**Epoxide hydrolase 3 (EPHX3) in Homo sapiens**

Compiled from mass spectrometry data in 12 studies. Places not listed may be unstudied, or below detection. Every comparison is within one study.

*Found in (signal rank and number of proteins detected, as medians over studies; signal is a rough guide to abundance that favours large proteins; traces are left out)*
  organotypic epidermis [rank 1700 of 6700 (1 study)]
  skin [rank 1900 of 3200 (2 studies, 380 to 3400)]
  induced pluripotent stem cells [rank 4900 of 7900 (5 studies, 3300 to 6100)]
  skin organoid epidermis [rank 4700 of 7100 (1 study)]

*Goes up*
  human induced pluripotent stem cells 201B7 vs human dermal fibroblasts HDF1388 in culture | iPSC 201B7 vs parental dermal fibroblasts | quantified only in iPSC (n=3)
  skin tape strips from adults with moderate-to-severe atopic dermatitis, abrocitinib arm | abrocitinib 4 weeks vs before treatment, lesional skin | 1.6-fold (n=11)

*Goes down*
  human iPSC-derived cells carrying doxycycline-inducible NGN2, cultured feeder-free | day 7 of neuronal induction vs undifferentiated iPSCs | quantified only in iPSC (n=3)
  human iPSC-derived cells carrying doxycycline-inducible NGN2, cultured feeder-free | day 14 of neuronal induction vs undifferentiated iPSCs | quantified only in iPSC (n=3)
  human iPSC-derived endothelial cells vs human induced pluripotent stem cells | iPSC-derived endothelial cells (day 21) vs undifferentiated iPSCs | quantified only in iPSC (n=3)
  human induced pluripotent stem cells differentiated into keratinocytes in culture | day 17 of differentiation vs day 0 | 1.9-fold (n=5)
  human induced pluripotent stem cells differentiated into keratinocytes in culture | passage 0 vs day 17 of differentiation | quantified only in Day 17 (n=5)
  early-stage non-small cell lung cancer tumours | large cell neuroendocrine carcinoma vs adenocarcinoma | 1.5-fold (n=10)

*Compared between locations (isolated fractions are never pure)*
  Homo sapiens | HUVECs vs iPSCs | quantified only in iPSC (n=3)